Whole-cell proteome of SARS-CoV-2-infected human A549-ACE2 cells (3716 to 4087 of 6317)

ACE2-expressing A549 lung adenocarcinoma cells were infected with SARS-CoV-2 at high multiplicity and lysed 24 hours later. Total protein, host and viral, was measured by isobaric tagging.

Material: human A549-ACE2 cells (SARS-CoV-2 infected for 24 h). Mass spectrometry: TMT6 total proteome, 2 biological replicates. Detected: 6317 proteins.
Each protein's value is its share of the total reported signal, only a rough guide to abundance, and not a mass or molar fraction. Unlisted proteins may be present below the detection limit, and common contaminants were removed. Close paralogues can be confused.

| Symbol | Accession | Amount (ppm) |
| --- | --- | --- |
| CMIP | Q8IY22 | 48 |
| MICALL2 | Q8IY33 | 48 |
| ASS1 | P00966 | 48 |
| TMEM87A | Q8NBN3 | 48 |
| RAB9A | P51151 | 48 |
| NDE1 | Q9NXR1 | 48 |
| BLTP3B | A0JNW5 | 48 |
| TMEM38B | Q9NVV0 | 48 |
| NPM3 | O75607 | 48 |
| SYNJ2 | O15056 | 48 |
| HAUS8 | Q9BT25 | 48 |
| UBE2T | Q9NPD8 | 47 |
| GABARAPL2 | P60520 | 47 |
| MMGT1 | Q8N4V1 | 47 |
| FAH | P16930 | 47 |
| QTRT2 | Q9H974 | 47 |
| PIGU | Q9H490 | 47 |
| AGTRAP | Q6RW13 | 47 |
| GPAT4 | Q86UL3 | 47 |
| SNX8 | Q9Y5X2 | 47 |
| CISD2 | Q8N5K1 | 47 |
| MARK3 | A0A7I2V2U9 | 47 |
| FMNL2 | Q96PY5 | 47 |
| HAUS3 | Q68CZ6 | 47 |
| TTF1 | Q15361 | 47 |
| NDUFB4 | O95168 | 47 |
| ERG28 | Q9UKR5 | 47 |
| DERL2 | I3L1T3 | 47 |
| NCOA2 | E7EWM1 | 47 |
| DPCD | Q9BVM2 | 47 |
| VPS11 | A0A087WXL6 | 47 |
| TRIM24 | O15164 | 47 |
| PAFAH1B2 | P68402 | 47 |
| SPINT2 | K7EM91 | 47 |
| SLC16A1 | P53985 | 47 |
| TIMELESS | Q9UNS1 | 47 |
| FAM83G | A6ND36 | 47 |
| DDX51 | Q8N8A6 | 47 |
| TRAPPC5 | Q8IUR0 | 46 |
| IFT27 | Q9BW83 | 46 |
| PKMYT1 | B4DZM6 | 46 |
| TBC1D4 | A0A3B3IRT3 | 46 |
| GSDMD | G3V1A6 | 46 |
| NDRG1 | Q92597 | 46 |
| ALAS1 | P13196 | 46 |
| SNX7 | Q9UNH6 | 46 |
| POLB | P06746 | 46 |
| CASC3 | O15234 | 46 |
| MTERF4 | Q7Z6M4 | 46 |
| SESTD1 | Q86VW0 | 46 |
| TCP11L1 | E9PJ55 | 46 |
| RBMS2 | F8W1T6 | 46 |
| SP1 | P08047 | 46 |
| NDUFS5 | O43920 | 46 |
| MSTO1 | A0A3B3IUD2 | 46 |
| KPNA3 | O00505 | 46 |
| DBT | P11182 | 46 |
| GPALPP1 | A0A0A0MRI1 | 46 |
| NCBP2 | P52298 | 46 |
| ACYP1 | G3V2U7 | 46 |
| PHF8 | Q9UPP1 | 46 |
| UBE2R2 | Q712K3 | 46 |
| HMGN4 | O00479 | 46 |
| KDSR | K7ERC8 | 46 |
| NGLY1 | A0A0C4DFP4 | 46 |
| TUBGCP3 | Q96CW5 | 46 |
| ZFYVE19 | H3BRF9 | 46 |
| MAVS | Q7Z434 | 46 |
| SLC2A1 | P11166 | 46 |
| PSPH | C9JBI3 | 46 |
| CADM1 | A0A087X1W8 | 46 |
| REL | Q04864 | 46 |
| UBXN6 | Q9BZV1 | 46 |
| MRTFB | Q9ULH7 | 46 |
| GTF2E1 | P29083 | 46 |
| UNK | Q9C0B0 | 46 |
| MRM1 | Q6IN84 | 46 |
| ARL2 | P36404 | 46 |
| HIF1AN | Q9NWT6 | 46 |
| EIF4ENIF1 | B1AKL4 | 46 |
| INPP1 | P49441 | 45 |
| HMGN2 | P05204 | 45 |
| ISYNA1 | Q9NPH2 | 45 |
| MADD | Q8WXG6 | 45 |
| LIMA1 | Q9UHB6 | 45 |
| PRMT7 | Q9NVM4 | 45 |
| RASAL2 | Q9UJF2 | 45 |
| NAA30 | Q147X3 | 45 |
| OPA3 | B4DK77 | 45 |
| FAM162A | F8W7Q4 | 45 |
| PPM1A | P35813 | 45 |
| RALGAPA1 | A0A1B0GUI1 | 45 |
| SNUPN | O95149 | 45 |
| RECQL5 | O94762 | 45 |
| CEP290 | A0A6Q8PGB1 | 45 |
| NUP42 | C9JYA1 | 45 |
| QRSL1 | Q9H0R6 | 45 |
| QPRT | Q15274 | 45 |
| RBX1 | P62877 | 45 |
| FAHD1 | Q6P587 | 45 |
| CHMP6 | Q96FZ7 | 45 |
| MRPS30 | Q9NP92 | 45 |
| CHML | P26374 | 45 |
| CLCN3 | A0A087WU31 | 45 |
| ZWILCH | Q9H900 | 45 |
| FBXW11 | Q9UKB1 | 45 |
| STX12 | Q86Y82 | 45 |
| TELO2 | Q9Y4R8 | 45 |
| SELENOS | A0A182DWI4 | 45 |
| GPCPD1 | Q9NPB8 | 45 |
| CDC40 | O60508 | 45 |
| MORC3 | Q14149 | 45 |
| ECT2 | Q9H8V3 | 45 |
| MRPL57 | Q9BQC6 | 45 |
| AK4 | P27144 | 45 |
| SEPHS1 | P49903 | 45 |
| IMPACT | A0A3B3ITH3 | 45 |
| UHRF1 | A0A087WTW0 | 45 |
| VAMP8 | Q9BV40 | 45 |
| RAP2B | P61225 | 45 |
| CD47 | Q08722 | 45 |
| TMED8 | Q6PL24 | 45 |
| NADSYN1 | Q6IA69 | 45 |
| NFX1 | Q12986 | 45 |
| KMT2C | Q8NEZ4 | 44 |
| RAB31 | Q13636 | 44 |
| LAMTOR3 | Q9UHA4 | 44 |
| NUBPL | Q8TB37 | 44 |
| MYO9B | M0R0P8 | 44 |
| CLPP | M0R208 | 44 |
| DNAJB6 | A0A0J9YX62 | 44 |
| NECTIN3 | Q9NQS3 | 44 |
| SLC7A7 | Q9UM01 | 44 |
| CNOT4 | O95628 | 44 |
| URB2 | Q14146 | 44 |
| SLC25A20 | C9JPE1 | 44 |
| HMG20A | Q9NP66 | 44 |
| ITGA5 | P08648 | 44 |
| MIS12 | Q9H081 | 44 |
| ZNF143 | E7EN86 | 44 |
| CWC25 | Q9NXE8 | 44 |
| ZNFX1 | Q9P2E3 | 44 |
| HEATR5A | F5H619 | 44 |
| GSTM3 | P21266 | 44 |
| DPF2 | J3KMZ8 | 44 |
| CBR4 | Q8N4T8 | 44 |
| IPO11 | Q9UI26 | 44 |
| NKAP | A0A494C050 | 44 |
| NDUFAF5 | Q5TEU4 | 44 |
| NFRKB | Q6P4R8 | 43 |
| UGT1A7 | Q9HAW7 | 43 |
| SP100 | P23497 | 43 |
| TRAPPC11 | Q7Z392 | 43 |
| RABEP2 | Q9H5N1 | 43 |
| CMTM3 | Q96MX0 | 43 |
| MTPN | P58546 | 43 |
| BBX | C9JA69 | 43 |
| GTF2A1 | P52655 | 43 |
| A0A087WZ62 | A0A087WZ62 | 43 |
| TRMT61B | Q9BVS5 | 43 |
| UXS1 | Q8NBZ7 | 43 |
| RAB27A | P51159 | 43 |
| PBXIP1 | Q96AQ6 | 43 |
| TNRC6A | H7C269 | 43 |
| NOSTRIN | Q8IVI9 | 43 |
| PRPF18 | Q99633 | 43 |
| TRIM4 | Q9C037 | 43 |
| OSBPL10 | Q9BXB5 | 43 |
| ATP6V1G1 | O75348 | 43 |
| FRMD8 | Q9BZ67 | 43 |
| LDLRAP1 | Q5SW96 | 43 |
| AFTPH | Q6ULP2 | 43 |
| POLR2H | C9JLU1 | 43 |
| LSM8 | O95777 | 43 |
| USF2 | Q15853 | 43 |
| IPO8 | O15397 | 43 |
| ASAP1 | A0A0A0MRE5 | 43 |
| SUN2 | Q9UH99 | 43 |
| GLCE | H0YNP1 | 43 |
| HDAC4 | A0A7I2SVS4 | 43 |
| PPP1R13L | Q8WUF5 | 43 |
| LHPP | Q9H008 | 43 |
| SMAD3 | P84022 | 43 |
| FZD2 | Q14332 | 43 |
| UBE2G1 | P62253 | 43 |
| RAB8B | Q92930 | 43 |
| BCAR1 | P56945 | 43 |
| RPUSD2 | Q8IZ73 | 43 |
| EIF1AD | E9PLI6 | 42 |
| FOSL2 | C9JCN8 | 42 |
| PSMD10 | B1AJY5 | 42 |
| CARHSP1 | H3BNU9 | 42 |
| OTUD4 | Q01804 | 42 |
| TRIM65 | Q6PJ69 | 42 |
| TMEM209 | Q96SK2 | 42 |
| PACSIN3 | A0A0C4DGG1 | 42 |
| PHF5A | Q7RTV0 | 42 |
| A1CF | Q9NQ94 | 42 |
| ISG20L2 | Q9H9L3 | 42 |
| C1RL | Q9NZP8 | 42 |
| MOB2 | A0A087WVS8 | 42 |
| MAK16 | Q9BXY0 | 42 |
| NCOA7 | Q8NI08 | 42 |
| UBXN7 | O94888 | 42 |
| SCAMP4 | Q969E2 | 42 |
| LIMD1 | C9JRJ5 | 42 |
| ARK2N | Q96B23 | 42 |
| SH3D19 | A0A0U1RQE4 | 42 |
| TRIT1 | Q9H3H1 | 42 |
| BUD23 | O43709 | 42 |
| NDUFB9 | A0A7I2V620 | 42 |
| NUP43 | Q8NFH3 | 42 |
| DNAJC21 | Q5F1R6 | 42 |
| TAF6 | J3KR72 | 42 |
| PHACTR4 | Q8IZ21 | 42 |
| MAP3K2 | Q9Y2U5 | 42 |
| EHMT1 | A0A1B0GV09 | 42 |
| KANSL3 | A0A590UJ53 | 42 |
| STX8 | Q9UNK0 | 42 |
| ZNHIT6 | Q9NWK9 | 42 |
| CAV2 | E9PCT3 | 42 |
| TAF4 | O00268 | 42 |
| YJU2 | Q9BW85 | 42 |
| IRF2BPL | Q9H1B7 | 42 |
| YPEL5 | P62699 | 42 |
| CDK16 | Q00536 | 42 |
| TRMT61A | Q96FX7 | 42 |
| CYBRD1 | Q53TN4 | 42 |
| SHCBP1 | Q8NEM2 | 42 |
| HDAC3 | O15379 | 42 |
| P3H1 | Q32P28 | 42 |
| WDR41 | Q9HAD4 | 41 |
| MAN2C1 | Q9NTJ4 | 41 |
| AP3S1 | Q92572 | 41 |
| SERINC1 | Q9NRX5 | 41 |
| STAMBPL1 | Q96FJ0 | 41 |
| UNG | P13051 | 41 |
| ARHGAP26 | Q9UNA1 | 41 |
| PPM1H | Q9ULR3 | 41 |
| PSAP | C9JIZ6 | 41 |
| WWP2 | O00308 | 41 |
| ANAPC2 | Q9UJX6 | 41 |
| RPL26 | P61254 | 41 |
| MICAL2 | O94851 | 41 |
| FAM20B | O75063 | 41 |
| FLVCR1 | Q9Y5Y0 | 41 |
| CENPV | Q7Z7K6 | 41 |
| FLNC | Q14315 | 41 |
| CDK2 | G3V5T9 | 41 |
| CIAO3 | Q9H6Q4 | 41 |
| TOR1B | O14657 | 41 |
| RHOT2 | Q8IXI1 | 41 |
| ROBO1 | A0A087WTM1 | 41 |
| PIK3R1 | P27986 | 41 |
| TMEM230 | A0A087WTT2 | 41 |
| CCPG1 | Q9ULG6 | 41 |
| FLYWCH2 | I3L1Y9 | 41 |
| NELFCD | H0UI80 | 41 |
| THOC6 | Q86W42 | 41 |
| LMAN2L | Q9H0V9 | 41 |
| RBCK1 | Q9BYM8 | 41 |
| HACL1 | Q9UJ83 | 41 |
| ANTXR1 | Q9H6X2 | 41 |
| SQSTM1 | Q13501 | 41 |
| TRIM3 | O75382 | 41 |
| INA | Q16352 | 41 |
| RAB2B | Q8WUD1 | 40 |
| RASSF2 | P50749 | 40 |
| LPGAT1 | Q92604 | 40 |
| WRAP53 | E9PMG4 | 40 |
| RNASEH2A | O75792 | 40 |
| DUSP23 | Q9BVJ7 | 40 |
| BRAT1 | Q6PJG6 | 40 |
| SHQ1 | Q6PI26 | 40 |
| PLEKHA1 | Q9HB21 | 40 |
| PLPP2 | K7EMK9 | 40 |
| ODF2 | Q5BJF6 | 40 |
| NFAT5 | O94916 | 40 |
| FKBP7 | Q9Y680 | 40 |
| MTCH1 | Q9NZJ7 | 40 |
| GTPBP10 | A4D1E9 | 40 |
| MED16 | Q9Y2X0 | 40 |
| STX2 | P32856 | 40 |
| CAAP1 | Q9H8G2 | 40 |
| MIOS | Q9NXC5 | 40 |
| RIPK1 | Q13546 | 40 |
| FAM98C | Q17RN3 | 40 |
| ARRB2 | P32121 | 40 |
| GLMN | Q92990 | 40 |
| TSPAN6 | A0A087WYV6 | 40 |
| CASP3 | P42574 | 40 |
| MEAF6 | Q9HAF1 | 40 |
| BCAT1 | P54687 | 40 |
| WIZ | A0A669KAV7 | 40 |
| CHAC2 | Q8WUX2 | 40 |
| SYVN1 | Q86TM6 | 39 |
| SCCPDH | Q8NBX0 | 39 |
| RELL1 | Q8IUW5 | 39 |
| NUTF2 | P61970 | 39 |
| DCTN6 | E5RK00 | 39 |
| GSK3B | P49841 | 39 |
| MEPCE | Q7L2J0 | 39 |
| DPH2 | Q9BQC3 | 39 |
| ASCC2 | Q9H1I8 | 39 |
| TMED5 | Q9Y3A6 | 39 |
| THEM4 | Q5T1C6 | 39 |
| SZRD1 | Q7Z422 | 39 |
| MCCC1 | Q96RQ3 | 39 |
| EPS8L3 | Q8TE67 | 39 |
| TNS1 | A0A2R8Y4T1 | 39 |
| C1D | J3KPZ4 | 39 |
| TSR3 | Q9UJK0 | 39 |
| ATP6V0A2 | Q9Y487 | 39 |
| KIAA1143 | Q96AT1 | 39 |
| ELL | P55199 | 39 |
| MRM2 | Q9UI43 | 39 |
| VEZT | F8W8C2 | 39 |
| SLC25A6 | P12236 | 39 |
| PDCD4 | Q53EL6 | 39 |
| FRK | P42685 | 39 |
| SLC30A7 | Q8NEW0 | 39 |
| TCF25 | Q9BQ70 | 39 |
| SLC39A14 | Q15043 | 39 |
| MRPL14 | Q6P1L8 | 39 |
| SLC39A6 | Q13433 | 39 |
| CEP85 | Q6P2H3 | 39 |
| CHEK2 | O96017 | 39 |
| RAP1GAP | A0A0A0MQY8 | 39 |
| DNAJC19 | Q96DA6 | 39 |
| PAAF1 | Q9BRP4 | 39 |
| PRPSAP1 | Q14558 | 39 |
| DPP8 | Q6V1X1 | 39 |
| SAP30 | O75446 | 39 |
| NPTN | Q9Y639 | 39 |
| TSEN2 | Q8NCE0 | 39 |
| PPP2R5A | Q15172 | 39 |
| UHRF2 | Q96PU4 | 39 |
| RMC1 | A0A087WZD4 | 39 |
| ZMYM4 | Q5VZL5 | 39 |
| STX10 | K7EIY4 | 38 |
| MAPK9 | P45984 | 38 |
| A0A0C4DFX4 | A0A0C4DFX4 | 38 |
| UBE2H | P62256 | 38 |
| RAD1 | O60671 | 38 |
| UPK1B | C9J027 | 38 |
| CENPC | Q03188 | 38 |
| TLK2 | Q86UE8 | 38 |
| MTMR14 | Q8NCE2 | 38 |
| LSM4 | Q9Y4Z0 | 38 |
| A0A1W2PRV5 | A0A1W2PRV5 | 38 |
| HEXIM2 | Q96MH2 | 38 |
| ACTR5 | Q9H9F9 | 38 |
| AKR1C2 | P52895 | 38 |
| TBC1D24 | A0A2R8Y518 | 38 |
| CDK6 | Q00534 | 38 |
| NDUFA13 | Q9P0J0 | 38 |
| PKP2 | Q99959 | 38 |
| TRMT1 | Q9NXH9 | 38 |
| USP40 | A0A7I2YQ75 | 38 |
| SERINC3 | Q13530 | 38 |
| D2HGDH | Q8N465 | 38 |
| CEBPB | P17676 | 38 |
| TOP3A | Q13472 | 38 |
| WDR89 | Q96FK6 | 38 |
| PARVB | Q9HBI1 | 38 |
| RSBN1L | Q6PCB5 | 38 |
| MELTF | P08582 | 38 |
| MEAK7 | Q6P9B6 | 38 |
| SDR39U1 | Q9NRG7 | 38 |
| DMXL2 | H0YLM8 | 38 |
| DTX2 | E7ET89 | 38 |
| CDC123 | O75794 | 38 |